**Delta-1-pyrroline-5-carboxylate synthase 1 (P5CS1) in Oryza sativa**

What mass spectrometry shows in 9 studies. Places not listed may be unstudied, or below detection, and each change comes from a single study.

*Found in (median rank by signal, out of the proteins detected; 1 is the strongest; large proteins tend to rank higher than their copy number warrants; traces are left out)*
* anther — rank 140 of 1700 (1 study)
* cultured cells — rank 330 of 1900 (1 study)
* leaf — rank 640 of 6200 (5 studies, 440 to 1200)
* seed — rank 660 of 6000 (1 study)
* shoot — rank 810 of 4300 (1 study)
* shoot (Oryza sativa with Rhizoctonia solani) — rank 810 of 4300 (1 study)
* seedling — rank 960 of 4200 (1 study)
* leaf (Oryza sativa with Magnaporthe oryzae) — rank 820 of 2300 (1 study)